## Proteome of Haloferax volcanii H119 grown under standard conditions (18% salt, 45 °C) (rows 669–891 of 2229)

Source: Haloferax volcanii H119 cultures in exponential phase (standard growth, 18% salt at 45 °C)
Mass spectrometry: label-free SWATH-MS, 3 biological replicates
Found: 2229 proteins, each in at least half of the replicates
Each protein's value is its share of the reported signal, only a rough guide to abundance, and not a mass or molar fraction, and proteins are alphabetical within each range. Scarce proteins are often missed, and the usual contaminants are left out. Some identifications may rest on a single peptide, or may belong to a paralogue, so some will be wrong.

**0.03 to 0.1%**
Low-salt glycan biosynthesis protein Agl8 (agl8); probable phosphoenolpyruvate-protein phosphoryltransferase (dhaM); Helix-hairpin-helix domain-containing protein (HVO_0711); DUF7313 domain-containing protein (HVO_0838); GalE family epimerase/dehydratase (HVO_0868); GalE family epimerase/dehydratase (HVO_1172); DUF54 family protein (HVO_1249); SWIM zinc finger domain protein (HVO_1743); O-acetyltransferase (homolog to galactoside O-acetyltransferase) (HVO_1875); alpha/beta hydrolase fold protein (HVO_2538); glyoxalase domain protein (HVO_2662); DUF362 domain-containing protein (HVO_B0324); threonine ammonia-lyase (ilvA1); KEOPS complex subunit Kae1/Bud32 (kae1); tRNA 2-thiolation protein NcsA (ncsA); Orc1-type DNA replication protein (orc6); aminopeptidase (homolog to leucyl aminopeptidase / aminopeptidase T) (pepB3); DNA-directed DNA polymerase B (intein-containing) (polB1); Protein-export membrane protein SecD (secD); Protein translocase subunit SecY (secY).

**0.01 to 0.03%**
acetyl-CoA C-acyltransferase (acaB3); acyl-CoA synthetase (acs3); probable adenylate kinase (adk2); Probable low-salt glycan biosynthesis reductase Agl14 (agl14); siroheme decarboxylase AhbA (ahbA); archaemetzincin (amzA); N-acetyl-gamma-glutamyl-phosphate reductase (argC); ornithine carbamoyltransferase (argF); argininosuccinate lyase (argH); 3-phosphoshikimate 1-carboxyvinyltransferase (aroA); transport protein (probable substrate arsenite/antimonite) (arsB4); archaea-specific helicase AshA (ashA); A-type ATP synthase subunit H (atpH).
HTH domain protein / biotin--[acetyl-CoA-carboxylase] ligase (birA); BolA family protein (bolA); probable pterin-4-alpha-carbinolamine dehydratase (cad); CRISPR-associated protein Cas5 (cas5); tRNA/rRNA pseudouridine synthase Cbf5 (cbf5); cobalt-precorrin-7 C5-methyltransferase (cbiE); cobalt-factor-III C17-methyltransferase (cbiH1); sirohydrochlorin cobaltochelatase (cbiX2); tRNA adenylyltransferase, CCA-adding (cca); L-threonine-O-3-phosphate decarboxylase (cobD1); coenzyme F420:L-glutamate ligase (cofE); metal-dependent carboxypeptidase (cxp); 2,3,4,5-tetrahydropyridine-2,6-dicarboxylate N-succinyltransferase (dapD).
DNA primase DnaG (dnaG); molecular chaperone DnaJ (dnaJ); ABC-type transport system periplasmic substrate-binding protein (probable substrate dipeptide/oligopeptide) (dppA14); ABC-type transport system periplasmic substrate-binding protein (probable substrate dipeptide/oligopeptide) (dppA4); dUTP diphosphatase (dut); homolog to elongator complex protein ELP3 (elp3); squalene synthase (fdfT); Probable bifunctional folylpolyglutamate synthase/dihydropteroate synthase (folCP); methylenetetrahydrofolate dehydrogenase / methenyltetrahydrofolate cyclohydrolase (folD); Signal recognition particle receptor FtsY (ftsY); glycine cleavage system protein P alpha subunit (gcvP1); glycine cleavage system protein P beta subunit (gcvP2); glycerol-3-phosphate dehydrogenase subunit B (glpB1).
glutamate synthase large subunit (gltB); sugar nucleotidyltransferase (graD3); Glutamate--cysteine ligase (gshA); glutamine amidotransferase (homolog to GMP synthase subunit A) (guaAa2); ATP-dependent RNA helicase/nuclease Hef (hef); glutamyl-tRNA reductase (hemA); hydroxymethylbilane synthase (porphobilinogen deaminase) (hemC); uroporphyrinogen-III synthase (hemD); GTP-binding protein HflX (hflX); imidazoleglycerol-phosphate synthase subunit HisH (hisH); homoserine dehydrogenase (hom1); Ferritin domain protein (HVO_0027); stomatin family protein (HVO_0035).
Uncharacterized protein (HVO_0056); DUF296 family protein (HVO_0064); ArsR family transcription regulator (HVO_0163); DUF21/CBS domain protein (HVO_0250); probable oxidoreductase (short-chain dehydrogenase family) (HVO_0296); Uncharacterized protein (HVO_0307); ACT domain protein (HVO_0357); PUA domain protein (HVO_0390); UspA domain protein (HVO_0401); peptidase M24 family protein (HVO_0414); ACT domain protein (HVO_0600); 4-phosphopantoate--beta-alanine ligase (HVO_0674); DUF2298 family protein (HVO_0702).
probable glycosyltransferase, type 2 (HVO_0760); probable S-adenosylmethionine-dependent methyltransferase (HVO_0773); FMN-binding domain protein (HVO_0937); DUF88 family protein (HVO_1102); probable glycosyltransferase, type 1 (HVO_1168); receiver box response regulator (HVO_1271); fumarylacetoacetase family protein (HVO_1291); GMC family oxidoreductase (HVO_1294); Lrp/AsnC family transcription regulator (HVO_1303); Uncharacterized protein (HVO_1324); Uncharacterized protein (HVO_1332); UPF0145 family protein (HVO_1377); ThuA family protein (HVO_1459).
HAD superfamily hydrolase (HVO_1491); beta-lactamase domain protein (HVO_1513); GalE family epimerase/dehydratase (HVO_1576); UPF0361 family protein (HVO_1616); ATP phosphoribosyltransferase (HVO_1623); YyaL family protein (HVO_1656); Uncharacterized protein (HVO_1749); Uncharacterized protein (HVO_2011); pectin lyase domain protein (HVO_2081); probable oxidoreductase (aldo-keto reductase family protein) (HVO_2115); UspA domain protein (HVO_2156); DUF58 family protein (HVO_2171); Uncharacterized protein (HVO_2314).
serpin family protein (HVO_2316); Amphi-Trp domain-containing protein (HVO_2325); TrmB family transcription regulator (HVO_2349); GNAT family acetyltransferase (HVO_2356); UspA domain protein (HVO_2366); NurA domain protein (HVO_2369); DUF2150 family protein (HVO_2417); ABC-type transport system ATP-binding protein (probable substrate glutamine/glutamate/polar amino acids) (HVO_2430); HD family hydrolase (HVO_2481); DUF7975 domain-containing protein (HVO_2498); UspA domain protein (HVO_2499); probable oxidoreductase (short-chain dehydrogenase family) (HVO_2504); homolog to phosphoribosylamine--glycine ligase (HVO_2530).
TIGR00300 family protein (HVO_2536); DUF171 family protein (HVO_2565); homolog to dipeptide epimerase (HVO_2638); cyclase family protein (HVO_2727); pyridoxal phosphate-dependent aminotransferase (HVO_2871); homolog to NAD(P)H dehydrogenase (quinone) (HVO_2892A); amidohydrolase domain protein (HVO_A0084); class II aldolase (homolog to L-fuculose-phosphate aldolase) (HVO_A0268); aminotransferase class V (HVO_A0485); TetR family transcription regulator (HVO_A0545); receiver/sensor box histidine kinase (HVO_A0550); glyoxalase domain protein (HVO_A0564); IclR family transcription regulator (HVO_A0583).
HTH domain protein (HVO_A0588); flavin-dependent pyridine nucleotide oxidoreductase (homolog to coenzyme A disulfide reductase) (HVO_A0618); probable oxidoreductase (short-chain dehydrogenase family) (HVO_B0026); PQQ repeat protein (HVO_B0052); DUF336 family protein (HVO_B0084); homolog to mandelate racemase / homolog to muconate lactonizing enzyme (HVO_B0087); ABC-type transport system ATP-binding protein (HVO_B0134); receiver/sensor box histidine kinase (HVO_B0143); NikR family transcription regulator (HVO_B0151); HTH domain protein (HVO_B0277); DUF1998 domain-containing protein (HVO_C0043); GFO family oxidoreductase (HVO_C0069); hydrogenase expression/formation protein (hypE1).
N-methylhydantoinase (ATP-hydrolyzing) A (hyuA4); Kef-type transport system (probable substrate potassium) (kef1); ribosome biogenesis protein KsgA, 16S rRNA-methylating (ksgA); ABC-type transport system ATP-binding protein (probable substrate maltose) (malK); ATP-dependent DNA helicase MCM (mcm); cystathionine synthase/lyase (cystathionine gamma-synthase, cystathionine gamma-lyase, cystathionine beta-lyase) (metB2); methylmalonyl-CoA mutase subunit A (mmcA1); methylmalonyl-CoA mutase subunit B (cobalamin-binding subunit) (mmcB); Probable molybdopterin synthase (moaE); molybdopterin molybdenumtransferase (moeA2); AAA-type ATPase (MoxR subfamily) (moxR2); GTP cyclohydrolase MptA (mptA); peptide methionine sulfoxide reductase MsrA (S-form specific) (msrA1).
FKBP-type peptidylprolyl isomerase (mtfK2); DNA mismatch repair protein MutL (mutLb); DNA mismatch repair protein MutS (mutS5b); ISH5-type transposase ISHvo11 (nonfunctional) (n/a); nicotinamide-nucleotide adenylyltransferase (nadM); probable NADH dehydrogenase (ndh2); probable NhaC-type sodium/proton antiporter (nhaC3); NADH dehydrogenase-like complex subunit A (nuoA); NADH dehydrogenase-like complex subunit N (nuoN); 2-oxoacid dehydrogenase E1 component beta subunit (oadhB3); Orc1-type DNA replication protein (orc1); Orc1-type DNA replication protein (orc10); aminodeoxychorismate lyase (pabC).
ParA domain protein (parA1); propionyl-CoA carboxylase carboxyltransferase component (pccB1); 1-phosphofructokinase (pfkB); PhoU domain protein (phoU2); protein-L-isoaspartate (pimT); DNA-directed DNA polymerase D large subunit (polD2); DNA primase large subunit (priL); SCO1/SenC/PrrC family protein (prrC); ABC-type transport system periplasmic substrate-binding protein (probable substrate phosphate) (pstS1); phosphoribosylaminoimidazole-succinocarboxamide synthase (purC); phosphoribosylformylglycinamidine synthase subunit PurL (purL); phosphoribosylglycinamide formyltransferase / phosphoribosylaminoimidazolecarboxamide formyltransferase (purNH); dihydroorotase (pyrC).
dihydroorotate dehydrogenase (quinone) (pyrD); 7-cyano-7-deazaguanine synthase (queC); replication factor C large subunit (rfcB); riboflavin synthase (ribE); riboflavin kinase, CTP-dependent (ribK); RIO-type serine/threonine protein kinase Rio2 (rio2); type I site-specific deoxyribonuclease subunit RmeR (rmeR); Ribonuclease Z (rnz); PadR family transcription regulator RosR (rosR); DNA-directed RNA polymerase subunit N (rpoN); 30S ribosomal protein S27e (rps27e); succinate dehydrogenase subunit D (sdhD); protein translocase subunit SecE (secE).
Cell division protein SepF (sepF); Smc-like protein Sph3 (sph3); Signal recognition particle 19 kDa protein (srp19); transcription elongation factor TFS (tfs1); HTH domain protein / thiamine-phosphate synthase (thiN); translation initiation factor aIF-1 (SUI1 protein, bacterial-type IF3) (tif1a); translation initiation factor aIF-2 beta subunit (tif2b1); translation initiation factor aIF-6 (tif6); thymidylate kinase (tmk); tRNA (guanine(10),N(2))-dimethyltransferase (trmG10); tRNA (adenine-N(1))-methyltransferase TrmI (trmI); tRNA (pseudouridine(54)-N(1))-methyltransferase (trmY); probable repressor of tryptophan metabolism TrpY (trpY).
tRNA pseudouridine(13) synthase TruD (truD); thioredoxin (trxA2); thioredoxin (trxA7); ABC-type transport system periplasmic substrate-binding protein (probable substrate sugar) (tsgA1); ABC-type transport system ATP-binding protein (probable substrate sugar) (tsgD1); ABC-type transport system ATP-binding protein (probable substrate sugar) (tsgD12); SAMP-activating enzyme E1 (ubaA); O-acetyltransferase (homolog to galactoside O-acetyltransferase) (yvoF).